== Lipid species in unstimulated mouse bone marrow-derived macrophages ==

Macrophages were grown from the bone marrow of male C57BL/6J mice and kept in culture without stimulation, receiving only a medium change. Lipids were extracted and quantified by direct-infusion shotgun lipidomics with a targeted panel of 13 lipid classes and class-specific internal standards. Free cholesterol is not part of this panel.

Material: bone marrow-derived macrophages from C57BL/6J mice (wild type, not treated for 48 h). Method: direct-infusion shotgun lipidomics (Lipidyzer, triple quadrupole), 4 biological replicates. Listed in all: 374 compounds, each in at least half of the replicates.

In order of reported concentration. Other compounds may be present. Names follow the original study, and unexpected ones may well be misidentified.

name	detected in
SM 18:1;O2/16:0	4/4
PC 16:0/18:1	4/4
PE P-16:0/20:4	4/4
SM 18:1;O2/24:1	4/4
SM 18:1;O2/24:0	4/4
SM 18:1;O2/22:0	4/4
PC 18:1/18:1	4/4
PE 18:0/20:4	4/4
PE 18:0/18:1	4/4
PC 16:0/16:1	4/4
PE P-16:0/18:1	4/4
PE P-18:0/20:4	4/4
FA 16:0	4/4
PE P-18:1/20:4	4/4
PC 18:0/18:1	4/4
PE P-16:0/22:6	3/4
PE 18:1/18:1	4/4
FA 18:0	4/4
FA 18:1	4/4
PC 18:1/16:1	4/4
PC 16:0/20:4	4/4
PC 16:0/16:0	4/4
PE P-16:0/22:4	4/4
PE 16:0/18:1	4/4
PE P-18:1/16:0	4/4
SM 18:1;O2/18:0	4/4
PE 18:1/20:4	4/4
PC 16:0/18:2	4/4
PE 18:0/22:6	3/4
PC 18:1/20:4	4/4
PE P-18:0/18:1	4/4
PE P-18:1/22:6	3/4
PC 18:0/20:4	4/4
PE P-18:0/22:6	3/4
PE P-18:1/18:1	4/4
PC 18:1/18:2	4/4
PC 16:0/14:0	4/4
FA 20:4	4/4
SM 18:1;O2/20:0	4/4
SM 18:1;O2/22:1	4/4
PC 14:0/18:1	4/4
PC 16:0/20:3	4/4
HexCer with a 24:0 acyl chain	4/4
PE 16:0/20:4	4/4
PE P-16:0/20:1	4/4
PC 16:0/22:6	4/4
PE 18:1/22:6	3/4
PC 16:0/22:5	4/4
PE P-18:0/22:4	4/4
PE 18:0/18:2	4/4
PC 18:0/16:1	4/4
PC 16:0/18:0	4/4
PE 18:0/22:4	4/4
PC 18:0/18:2	4/4
PE P-16:0/18:2	4/4
PC 18:1/20:3	4/4
HexCer with a 22:0 acyl chain	4/4
PE P-16:0/20:2	4/4
PE P-18:1/22:4	4/4
PE P-18:0/16:0	4/4
Cer 18:1;O2/24:0	4/4
PE 18:1/16:1	4/4
FA 22:5	4/4
PC 18:1/22:6	4/4
PE 18:1/18:2	4/4
PE P-16:0/16:1	4/4
Cer 18:1;O2/24:1	4/4
LPC 16:0	4/4
PE 16:0/22:6	3/4
PE O-16:0/20:4	4/4
PE O-18:0/20:4	4/4
PC 16:0/22:4	4/4
PC 18:0/20:3	4/4
FA 14:0	4/4
FA 20:3	4/4
PE 18:0/18:0	4/4
FA 22:6	4/4
PE P-16:0/16:0	4/4
FA 16:1	4/4
SM 18:1;O2/14:0	4/4
LPE 18:0	4/4
HexCer with a 24:1 acyl chain	4/4
PE 16:0/16:1	4/4
PE O-18:0/18:1	4/4
PC 18:1/22:5	4/4
PC 18:0/14:0	4/4
PC 14:0/16:1	4/4
DG 16:0_18:1	4/4
PC 15:0/18:1	4/4
PE P-18:0/16:1	4/4
PE P-18:1/16:1	4/4
PC 18:0/22:6	4/4
PE O-16:0/18:1	4/4
Cer 18:1;O2/16:0	4/4
LPC 18:1	4/4
HexCer 18:1;O2/16:0	4/4
PC 18:0/22:5	4/4
PE 18:1/22:4	4/4
FA 15:0	4/4
FA 22:4	4/4
FA 18:2	4/4
FA 20:1	4/4
PE P-18:0/18:2	4/4
FA 12:0	4/4
FA 17:0	4/4
PC 18:2/16:1	4/4
Cer 18:1;O2/22:0	4/4
PC 16:0/20:2	4/4
PC 18:1/22:4	4/4
PE P-16:0/22:1	4/4
PE 16:0/22:4	4/4
PE 18:0/20:2	4/4
LPC 18:0	4/4
PE O-16:0/22:4	4/4
PE O-16:0/22:6	3/4
LPE 18:1	4/4
PE 16:0/18:2	4/4
PE 18:0/16:1	4/4
PC 16:0/20:1	4/4
PC 18:1/20:2	4/4
PE P-18:0/20:1	4/4
CE 18:1	4/4
PE 18:1/20:2	4/4
DG 18:1_18:1	4/4
PE 17:0/18:1	4/4
PC 15:0/16:1	4/4
PE P-18:0/20:2	4/4
TG 18:1_34:1	4/4
PE P-18:1/18:2	4/4
FA 20:2	4/4
PE P-18:1/20:1	4/4
FA 24:1	4/4
PC 17:0/18:1	4/4
PE O-18:0/22:6	3/4
PC 18:0/22:4	4/4
CE 16:0	4/4
PE P-16:0/18:0	4/4
PE P-16:0/22:2	4/4
PC 14:0/20:4	4/4
TG 16:0_34:1	4/4
PE P-18:1/20:2	4/4
SM 18:1;O2/26:1	4/4
PC 18:1/20:1	4/4
PC 18:0/18:0	4/4
FA 22:1	4/4
PE 18:1/20:1	4/4
TG 18:0_34:1	4/4
PE O-18:0/16:0	4/4
PE O-18:0/22:4	4/4
TG 18:1_34:0	4/4
FA 24:0	4/4
PE 18:0/20:1	4/4
PC 18:2/20:4	4/4
PE 18:0/16:0	4/4
FA 22:0	4/4
PE 18:2/20:4	4/4
PE 17:0/20:4	4/4
PC 18:0/20:2	4/4
FA 20:5	4/4
TG 16:0_36:1	4/4
PC 17:0/16:1	3/4
TG 18:1_36:1	4/4
SM 18:1;O2/26:0	4/4
TG 16:0_34:0	4/4
TG 18:1_36:2	4/4
TG 18:1_32:0	4/4
PC 16:0/20:5	3/4
PC 14:0/18:2	4/4
DG 18:0_18:1	4/4
FA 14:1	4/4
PE 14:0/18:1	4/4
LPE 16:0	4/4
DG 16:0_16:0	4/4
PE 15:0/18:1	4/4
CE 20:4	4/4
PE O-16:0/20:1	4/4
TG 16:0_36:2	4/4
PE P-18:0/18:0	4/4
PE 16:0/20:2	4/4
PE O-18:0/16:1	4/4
PE 16:0/16:0	4/4
TG 18:0_34:0	4/4
DG 16:0_16:1	4/4
PE 18:2/16:1	4/4
PC 14:0/14:0	4/4
FA 20:0	4/4
PE 16:0/20:1	4/4
HexCer 18:1;O2/20:0	4/4
SM 18:1;O2/20:1	4/4
PE 18:0/15:0	4/4
PC 14:0/20:3	4/4
CE 18:2	4/4
PE 18:1/14:1	4/4
TG 18:0_32:0	4/4
FA 22:2	4/4
PC 16:0/18:3	4/4
PE P-18:1/18:0	4/4
TG 18:0_36:1	4/4
PE P-18:0/22:1	4/4
PC 20:0/18:1	4/4
PE P-18:1/22:1	4/4
TG 16:0_32:0	4/4
TG 18:0_36:2	4/4
PE P-16:1/18:1	4/4
CE 16:1	4/4
LPC 16:1	4/4
DG 16:0_18:0	2/4
PE O-18:0/18:2	4/4
PE O-16:0/16:0	4/4
SM 18:1;O2/18:1	4/4
PC 17:0/20:4	3/4
PE P-18:2/20:4	4/4
PC 18:0/20:0	4/4
DG 16:1_18:1	4/4
HexCer 18:1;O2/18:0	4/4
PE O-16:0/20:2	4/4
HexCer with a 22:1 acyl chain	4/4
PE O-18:0/20:1	4/4
Cer 18:0;O2/24:0	4/4
DG 18:1_18:2	3/4
PC 18:2/18:2	4/4
Cer 18:0;O2/16:0	4/4
Cer 18:0;O2/24:1	4/4
PE O-16:0/16:1	4/4
DG 14:0_16:0	4/4
PE 18:0/17:0	2/4
PE O-16:0/18:2	4/4
PE P-18:1/22:2	4/4
PE P-18:0/22:2	4/4
CE 18:0	3/4
DG 14:0_18:1	4/4
LPE 20:4	4/4
TG 18:1_32:1	4/4
PE P-14:0/18:1	4/4
TG 18:1_36:0	4/4
PE O-18:0/18:0	4/4
TG 16:0_36:0	4/4
PE O-18:0/20:2	4/4
PE 18:2/22:6	2/4
TG 18:1_34:2	4/4
FA 18:3	4/4
Cer 18:1;O2/18:0	4/4
Hex2Cer 24:0	3/4
PC 18:1/18:3	2/4
Cer 18:1;O2/22:1	4/4
TG 16:1_34:1	4/4
PE O-16:0/22:1	4/4
TG 18:0_32:1	4/4
TG 16:0_32:1	4/4
TG 16:0_34:2	4/4
CE 14:0	3/4
PE 16:0/14:0	3/4
PE 17:0/22:5	2/4
PC 18:0/20:1	2/4
TG 16:0_35:2	4/4
TG 16:0_35:1	4/4
PE 18:0/22:2	3/4
LPE 20:3	4/4
LPE 16:1	4/4
Cer 18:1;O2/20:0	4/4
TG 20:1_34:1	4/4
PC 14:0/20:1	2/4
CE 22:6	4/4
TG 18:1_35:1	4/4
TG 18:1_33:1	4/4
CE 20:3	4/4
PC 18:1/14:1	2/4
DG 18:0_18:2	2/4
TG 16:0_33:1	4/4
DG 16:0_18:2	2/4
TG 18:0_34:2	4/4
TG 16:1_34:0	4/4
TG 12:0_36:2	4/4
FA 18:4	4/4
TG 14:1_36:1	4/4
TG 12:0_36:1	4/4
TG 16:1_36:1	4/4
TG 16:0_33:0	4/4
PC 16:0/14:1	2/4
TG 18:1_38:2	4/4
TG 20:1_34:0	4/4
TG 18:1_33:0	4/4
TG 16:0_38:2	4/4
CE 20:1	3/4
TG 18:2_35:2	4/4
TG 16:1_36:2	4/4
TG 17:0_34:1	4/4
CE 22:5	3/4
TG 18:0_36:0	4/4
LPE 17:0	3/4
TG 14:0_34:1	4/4
DG 18:1_20:1	2/4
TG 18:1_36:3	4/4
TG 20:1_36:1	4/4
TG 20:1_32:0	4/4
TG 16:0_38:1	4/4
TG 20:1_36:2	4/4
TG 18:0_38:2	4/4
TG 18:1_30:0	4/4
TG 20:4_36:1	4/4
TG 22:6_34:1	4/4
Hex2Cer 16:0	2/4
TG 16:1_32:0	4/4
TG 18:0_35:1	4/4
TG 14:0_36:1	4/4
TG 16:0_35:0	4/4
TG 18:0_38:4	4/4
TG 18:0_33:1	4/4
TG 20:4_34:0	4/4
PE 14:0/16:1	2/4
TG 16:0_36:3	4/4
TG 18:1_38:4	4/4
TG 18:0_36:3	4/4
TG 12:0_34:1	4/4
TG 16:0_30:0	4/4
TG 18:1_38:3	4/4
TG 18:0_33:0	4/4
TG 16:0_38:3	4/4
TG 18:1_31:0	4/4
TG 18:2_34:1	4/4
TG 16:0_36:7	4/4
TG 14:0_34:0	4/4
TG 20:4_34:1	3/4
TG 20:2_34:1	4/4
TG 18:0_38:3	4/4
TG 16:0_38:4	4/4
TG 20:4_36:0	4/4
PE O-16:0/18:0	2/4
TG 16:1_36:0	4/4
TG 22:5_34:1	4/4
TG 14:0_36:2	4/4
TG 18:0_38:5	4/4
TG 20:3_34:1	4/4
TG 18:0_30:0	4/4
TG 20:3_34:0	3/4
TG 22:6_34:0	4/4
TG 20:3_36:1	4/4
TG 12:0_24:0	4/4
TG 16:0_31:0	3/4
TG 16:0_38:5	4/4
TG 16:0_37:1	4/4
TG 17:0_36:1	4/4
TG 18:1_38:5	4/4
TG 17:0_32:0	4/4
HexCer with a 26:1 acyl chain	2/4
TG 16:1_33:1	3/4
TG 17:0_36:2	3/4
TG 14:0_32:0	4/4
TG 18:2_36:1	4/4
TG 16:0_37:2	3/4
PE 18:2/18:2	2/4
TG 18:1_35:0	3/4
TG 18:2_34:0	3/4
TG 22:6_36:1	4/4
TG 22:5_36:1	4/4
TG 20:2_34:0	3/4
TG 17:0_34:0	3/4
TG 20:2_36:1	4/4
TG 15:0_34:1	3/4
TG 20:1_32:1	3/4
TG 20:3_32:0	3/4
TG 18:0_31:0	2/4
TG 14:1_34:1	2/4
TG 20:0_34:1	2/4
TG 16:1_31:0	2/4
TG 22:5_32:0	2/4
TG 12:0_26:0	2/4
TG 22:5_34:0	2/4
TG 16:1_32:1	2/4
TG 17:0_32:1	2/4
TG 16:1_34:2	2/4
TG 20:4_36:4	2/4
TG 20:2_36:2	2/4
TG 15:0_36:1	2/4

Sphingomyelin with a 16:0 acyl chain ranks first, ahead of PC 16:0/18:1. Arachidonate-containing PE, especially plasmalogens such as PE P-16:0/20:4 and PE P-18:0/20:4, rank high, consistent with macrophages storing arachidonic acid in ether phospholipids. Triacylglycerols and cholesteryl esters rank low in resting cells.